Title: Protein abundance in untreated human THP-1 monocytic leukemia cells (1 to 199 of 3589)

THP-1 is a human acute monocytic leukemia cell line that is widely used as a model of circulating monocytes. Here the cells were kept undifferentiated and grown in serum-containing medium for 24 h without any added particle or drug, serving as the baseline for a gold nanoparticle toxicity study.

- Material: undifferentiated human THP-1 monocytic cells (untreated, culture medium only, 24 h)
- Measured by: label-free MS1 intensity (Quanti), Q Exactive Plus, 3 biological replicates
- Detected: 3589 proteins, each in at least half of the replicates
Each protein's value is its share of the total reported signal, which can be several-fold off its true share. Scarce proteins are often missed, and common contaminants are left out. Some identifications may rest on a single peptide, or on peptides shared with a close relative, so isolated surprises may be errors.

ACTB/ACTG1 (Actin, cytoplasmic 1) [P60709]: 3.7%; H4C1 (Histone H4) [P62805]: 2.6%; CAP1 (Adenylyl cyclase-associated protein 1) [Q01518]: 1.9%; CA2 (Carbonic anhydrase 2) [P00918]: 1.8%; ENO1 (Alpha-enolase) [P06733]: 1.5%; PPIA/PPIAL4A (Peptidyl-prolyl cis-trans isomerase A) [P62937]: 1.3%; P4HB (Protein disulfide-isomerase) [P07237]: 1.1%; LCP1 (Plastin-2) [P13796]: 0.78%; ALDOA (Fructose-bisphosphate aldolase A) [P04075]: 0.74%; MYH9/MYH11/MYH14 (Myosin-9) [P35579]: 0.74%; HSP90B1/HSP90B2P (Endoplasmin) [P14625]: 0.73%; HSPA8 (Heat shock cognate 71 kDa protein) [P11142]: 0.72%; GRP78_HUMAN (78 kDa glucose-regulated protein): 0.69%; CFL1/CFL2 (Cofilin-1) [P23528]: 0.69%; GAPDH/GAPDHS (Glyceraldehyde-3-phosphate dehydrogenase) [P04406]: 0.68%; HSPD1 (60 kDa heat shock protein, mitochondrial) [P10809]: 0.64%; PGK1/PGK2 (Phosphoglycerate kinase 1) [P00558]: 0.62%; HSP90AA1/HSP90AA5P/HSP90AA4P (Heat shock protein HSP 90-alpha) [P07900]: 0.61%; PFN1 (Profilin-1) [P07737]: 0.6%; H2BC4/H2BC5/H2BC9/… (Histone H2B type 1-C/E/F/G/I) [P62807]: 0.57%; HSPB1 (Heat shock protein beta-1) [P04792]: 0.55%; HNRNPU (Heterogeneous nuclear ribonucleoprotein U) [Q00839]: 0.55%; EEF1A1/EEF1A1P5 (Elongation factor 1-alpha 1) [P68104]: 0.55%.
NCL (Nucleolin) [P19338]: 0.54%; EEF2 (Elongation factor 2) [P13639]: 0.53%; LGALS1 (Galectin-1) [P09382]: 0.51%; HSP90AB1/HSP90AB2P (Heat shock protein HSP 90-beta) [P08238]: 0.5%; PRKDC/ATP8B1/LRP1B (DNA-dependent protein kinase catalytic subunit) [P78527]: 0.47%; HNRNPA2B1 (Heterogeneous nuclear ribonucleoproteins A2/B1) [P22626]: 0.45%; FASN (Fatty acid synthase) [P49327]: 0.43%; PDIA3 (Protein disulfide-isomerase A3) [P30101]: 0.43%; H0Y8S0 (Stress-70 protein, mitochondrial): 0.42%; TLN1/TLN2/KCNK15 (Talin-1) [Q9Y490]: 0.41%; LDHB (L-lactate dehydrogenase B chain) [P07195]: 0.4%; CLIC1 (Chloride intracellular channel protein 1) [O00299]: 0.38%; ACTN4 (Alpha-actinin-4) [O43707]: 0.37%; HMGB1/HMGB1P1 (High mobility group protein B1) [P09429]: 0.35%; ATP5F1B (ATP synthase F(1) complex subunit beta, mitochondrial) [P06576]: 0.35%; IQGAP1 (Ras GTPase-activating-like protein IQGAP1) [P46940]: 0.34%; CLTC/CLTCL1 (Clathrin heavy chain 1) [Q00610]: 0.34%; PPIB (Peptidyl-prolyl cis-trans isomerase B) [P23284]: 0.34%; CALR (Calreticulin) [P27797]: 0.33%; RPS27A/UBA52/UBB/… (Ubiquitin-ribosomal protein eS31 fusion protein) [P62979]: 0.31%; MDH2 (Malate dehydrogenase, mitochondrial) [P40926]: 0.31%; MSN (Moesin) [P26038]: 0.3%; PDIA6 (Protein disulfide-isomerase A6) [Q15084]: 0.3%.
MDH1 (Malate dehydrogenase, cytoplasmic) [P40925]: 0.29%; TMSB4X (Thymosin beta-4) [P62328]: 0.29%; PRDX1 (Peroxiredoxin-1) [Q06830]: 0.29%; ACTR3 (Actin-related protein 3) [P61158]: 0.27%; Q96HY3 (Calmodulin): 0.27%; CAT (Catalase) [P04040]: 0.27%; PARP1 (Poly [ADP-ribose] polymerase 1) [P09874]: 0.27%; PRDX6 (Peroxiredoxin-6) [P30041]: 0.26%; HSPE1 (10 kDa heat shock protein, mitochondrial) [P61604]: 0.26%; EPRS1 (Bifunctional glutamate/proline--tRNA ligase) [P07814]: 0.26%; PGM2 (Phosphopentomutase) [Q96G03]: 0.26%; TAGLN2/TAGLN3 (Transgelin-2) [P37802]: 0.26%; GSTP1 (Glutathione S-transferase P) [P09211]: 0.25%; RAN (GTP-binding nuclear protein Ran) [P62826]: 0.25%; UBA1 (Ubiquitin-like modifier-activating enzyme 1) [P22314]: 0.25%; HNRNPA1L2/HNRNPA1 (Heterogeneous nuclear ribonucleoprotein A1-like 2) [Q32P51]: 0.25%; SAMHD1 (Deoxynucleoside triphosphate triphosphohydrolase SAMHD1) [Q9Y3Z3]: 0.25%; CCT8 (T-complex protein 1 subunit theta) [P50990]: 0.24%; XRCC6 (X-ray repair cross-complementing protein 6) [P12956]: 0.24%; CORO1A (Coronin-1A) [P31146]: 0.24%; RNH1 (Ribonuclease inhibitor) [P13489]: 0.24%; GPI (Glucose-6-phosphate isomerase) [P06744]: 0.24%; ENO3 (Beta-enolase) [P13929]: 0.24%.
TPI1 (Triosephosphate isomerase) [P60174]: 0.23%; ACTN1 (Alpha-actinin-1) [P12814]: 0.23%; RPS19 (Small ribosomal subunit protein eS19) [P39019]: 0.23%; CAPG (Macrophage-capping protein) [P40121]: 0.23%; TRAP1 (Heat shock protein 75 kDa, mitochondrial) [Q12931]: 0.23%; CCT4/MOCOS (T-complex protein 1 subunit delta) [P50991]: 0.22%; RPS3 (Small ribosomal subunit protein uS3) [P23396]: 0.22%; LDHA (L-lactate dehydrogenase A chain) [P00338]: 0.22%; PHGDH (D-3-phosphoglycerate dehydrogenase) [O43175]: 0.22%; ANXA5 (Annexin A5) [P08758]: 0.21%; RPSA (Small ribosomal subunit protein uS2) [P08865]: 0.21%; LRPPRC (Leucine-rich PPR motif-containing protein, mitochondrial) [P42704]: 0.2%; ITGB2/ITGB7 (Integrin beta-2) [P05107]: 0.2%; CCT3 (T-complex protein 1 subunit gamma) [P49368]: 0.2%; H2BC3/H2BC11/H2BC17/… (Histone H2B type 1-B) [P33778]: 0.2%; NPM1 (Nucleophosmin) [P06748]: 0.2%; ARHGDIB (Rho GDP-dissociation inhibitor 2) [P52566]: 0.19%; ACLY (ATP-citrate synthase) [P53396]: 0.19%; DHX9/DCDC1 (ATP-dependent RNA helicase A) [Q08211]: 0.19%; DYNC1H1 (Cytoplasmic dynein 1 heavy chain 1) [Q14204]: 0.19%; S100A4 (Protein S100-A4) [P26447]: 0.19%; TALDO1 (Transaldolase) [P37837]: 0.19%; TUBA4B (Tubulin-like protein alpha-4B) [Q9H853]: 0.19%.
GLO1 (Lactoylglutathione lyase) [Q04760]: 0.18%; TKT (Transketolase) [P29401]: 0.18%; XRCC5 (X-ray repair cross-complementing protein 5) [P13010]: 0.18%; ANXA1 (Annexin A1) [P04083]: 0.18%; VARS1 (Valine--tRNA ligase) [P26640]: 0.18%; TUBB (Tubulin beta chain) [P07437]: 0.18%; VCP (Transitional endoplasmic reticulum ATPase) [P55072]: 0.17%; DPYSL2/CRMP1/DPYSL3 (Dihydropyrimidinase-related protein 2) [Q16555]: 0.17%; H1-2/H1-3/H1-4 (Histone H1.2) [P16403]: 0.17%; EEF1G (Elongation factor 1-gamma) [P26641]: 0.17%; CCT6A/CCT6B (T-complex protein 1 subunit zeta) [P40227]: 0.17%; MYL6/MYL6B (Myosin light polypeptide 6) [P60660]: 0.17%; CCT7 (T-complex protein 1 subunit eta) [Q99832]: 0.17%; PGD (6-phosphogluconate dehydrogenase, decarboxylating) [P52209]: 0.17%; STIP1 (Stress-induced-phosphoprotein 1) [P31948]: 0.17%; H1-5 (Histone H1.5) [P16401]: 0.17%; STMN1/STMN2 (Stathmin) [P16949]: 0.17%; HADHA (Trifunctional enzyme subunit alpha, mitochondrial) [P40939]: 0.17%; RPS3A (Small ribosomal subunit protein eS1) [P61247]: 0.17%; TCP1 (T-complex protein 1 subunit alpha) [P17987]: 0.16%; PTBP1 (Polypyrimidine tract-binding protein 1) [P26599]: 0.16%; YWHAZ (14-3-3 protein zeta/delta) [P63104]: 0.16%; RPN1 (Dolichyl-diphosphooligosaccharide--protein glycosyltransferase subunit 1) [P04843]: 0.16%.
SYNCRIP (Heterogeneous nuclear ribonucleoprotein Q) [O60506]: 0.16%; LMNB1 (Lamin-B1) [P20700]: 0.16%; ERP29 (Endoplasmic reticulum resident protein 29) [P30040]: 0.16%; RPL4 (Large ribosomal subunit protein uL4) [P36578]: 0.15%; RPLP2 (Large ribosomal subunit protein P2) [P05387]: 0.15%; KPNB1 (Importin subunit beta-1) [Q14974]: 0.15%; CTPS1 (CTP synthase 1) [P17812]: 0.15%; LMNA (Prelamin-A/C) [P02545]: 0.15%; RPLP0 (Large ribosomal subunit protein uL10) [P05388]: 0.15%; PARK7 (Parkinson disease protein 7) [Q99497]: 0.15%; ACTR2 (Actin-related protein 2) [P61160]: 0.15%; RPS9 (Small ribosomal subunit protein uS4) [P46781]: 0.15%; MACROH2A1/MACROH2A2 (Core histone macro-H2A.1) [O75367]: 0.15%; AARS1 (Alanine--tRNA ligase, cytoplasmic) [P49588]: 0.15%; KIF21B/KIF21A/TAF5L (Kinesin-like protein KIF21B) [O75037]: 0.14%; D6RAC2 (Guanine nucleotide-binding protein subunit beta-2-like 1): 0.14%; RPS2 (Small ribosomal subunit protein uS5) [P15880]: 0.14%; CCT2 (T-complex protein 1 subunit beta) [P78371]: 0.14%; ANXA2/ANXA2P2 (Annexin A2) [P07355]: 0.14%; AHNAK/CYLD (Neuroblast differentiation-associated protein AHNAK) [Q09666]: 0.14%; CCT5 (T-complex protein 1 subunit epsilon) [P48643]: 0.14%; COTL1 (Coactosin-like protein) [Q14019]: 0.14%; HYOU1 (Hypoxia up-regulated protein 1) [Q9Y4L1]: 0.14%.
HNRNPA3 (Heterogeneous nuclear ribonucleoprotein A3) [P51991]: 0.14%; CANX (Calnexin) [P27824]: 0.14%; IDH2 (Isocitrate dehydrogenase [NADP], mitochondrial) [P48735]: 0.14%; RPL7A (Large ribosomal subunit protein eL8) [P62424]: 0.14%; RPS13 (Small ribosomal subunit protein uS15) [P62277]: 0.14%; VDAC1 (Non-selective voltage-gated ion channel VDAC1) [P21796]: 0.14%; ARPC2 (Actin-related protein 2/3 complex subunit 2) [O15144]: 0.13%; YARS1 (Tyrosine--tRNA ligase, cytoplasmic) [P54577]: 0.13%; ATIC (Bifunctional purine biosynthesis protein ATIC) [P31939]: 0.13%; PLEC (Plectin) [Q15149]: 0.13%; ZYX (Zyxin) [Q15942]: 0.13%; RPL7 (Large ribosomal subunit protein uL30) [P18124]: 0.13%; HNRNPM (Heterogeneous nuclear ribonucleoprotein M) [P52272]: 0.13%; CAPZA1 (F-actin-capping protein subunit alpha-1) [P52907]: 0.12%; SFPQ (Splicing factor, proline- and glutamine-rich) [P23246]: 0.12%; GSN (Gelsolin) [P06396]: 0.12%; PPT1 (Palmitoyl-protein thioesterase 1) [P50897]: 0.12%; RNPEP (Aminopeptidase B) [Q9H4A4]: 0.12%; DDX17 (Probable ATP-dependent RNA helicase DDX17) [Q92841]: 0.12%; PDCD6IP (Programmed cell death 6-interacting protein) [Q8WUM4]: 0.12%; PGAM1/PGAM4/PGAM2 (Phosphoglycerate mutase 1) [P18669]: 0.12%; GPX1 (Glutathione peroxidase 1) [P07203]: 0.12%; NME2P1/NME2 (Putative nucleoside diphosphate kinase) [O60361]: 0.12%.
RPL12 (Large ribosomal subunit protein uL11) [P30050]: 0.12%; RPS18 (Small ribosomal subunit protein uS13) [P62269]: 0.12%; PDIA4 (Protein disulfide-isomerase A4) [P13667]: 0.12%; MCM6 (DNA replication licensing factor MCM6) [Q14566]: 0.11%; ARPC1B (Actin-related protein 2/3 complex subunit 1B) [O15143]: 0.11%; HCLS1 (Hematopoietic lineage cell-specific protein) [P14317]: 0.11%; PSME1 (Proteasome activator complex subunit 1) [Q06323]: 0.11%; ARPC4 (Actin-related protein 2/3 complex subunit 4) [P59998]: 0.11%; MCM2/PCNX1 (DNA replication licensing factor MCM2) [P49736]: 0.11%; ESYT1 (Extended synaptotagmin-1) [Q9BSJ8]: 0.11%; RPS7 (Small ribosomal subunit protein eS7) [P62081]: 0.11%; PRKCSH (Glucosidase 2 subunit beta) [P14314]: 0.11%; SND1 (Staphylococcal nuclease domain-containing protein 1) [Q7KZF4]: 0.11%; CAPZB (F-actin-capping protein subunit beta) [P47756]: 0.11%; HSPA4 (Heat shock 70 kDa protein 4) [P34932]: 0.11%; HNRNPD (Heterogeneous nuclear ribonucleoprotein D0) [Q14103]: 0.11%; KHSRP (Far upstream element-binding protein 2) [Q92945]: 0.11%; PEBP1 (Phosphatidylethanolamine-binding protein 1) [P30086]: 0.11%; MCM7 (DNA replication licensing factor MCM7) [P33993]: 0.11%; SRSF1 (Serine/arginine-rich splicing factor 1) [Q07955]: 0.11%; HMGB2 (High mobility group protein B2) [P26583]: 0.11%; WDR1 (WD repeat-containing protein 1) [O75083]: 0.1%; MTHFD1 (C-1-tetrahydrofolate synthase, cytoplasmic) [P11586]: 0.1%.
TUFM (Elongation factor Tu, mitochondrial) [P49411]: 0.1%; HADHB (Trifunctional enzyme subunit beta, mitochondrial) [P55084]: 0.1%; OSTF1 (Osteoclast-stimulating factor 1) [Q92882]: 0.1%; MCM3 (DNA replication licensing factor MCM3) [P25205]: 0.1%; APEX1 (DNA repair nuclease/redox regulator APEX1) [P27695]: 0.1%; RPS25 (Small ribosomal subunit protein eS25) [P62851]: 0.1%; COPA (Coatomer subunit alpha) [P53621]: 0.1%; FERMT3 (Fermitin family homolog 3) [Q86UX7]: 0.1%; RPS16 (Small ribosomal subunit protein uS9) [P62249]: 0.1%; TRIM28/MED14 (Transcription intermediary factor 1-beta) [Q13263]: 0.1%; RPS10P5/RPS10 (Putative ribosomal protein eS10-like) [Q9NQ39]: 0.1%; SRSF3 (Serine/arginine-rich splicing factor 3) [P84103]: 0.1%; NSF (Vesicle-fusing ATPase) [P46459]: 0.1%; TXN (Thioredoxin) [P10599]: 0.1%; RPL6 (Large ribosomal subunit protein eL6) [Q02878]: 0.1%.

Cytoskeletal proteins (actin, cofilin, profilin, CAP1, plastin-2), glycolytic enzymes and chaperones dominate the top of the list, as expected for a fast-growing suspension cell line. Plastin-2 (LCP1), a leukocyte-specific actin-bundling protein, ranks among the most abundant proteins, which fits the cells' hematopoietic origin. Values are each protein's share of the total measured protein signal, not absolute amounts.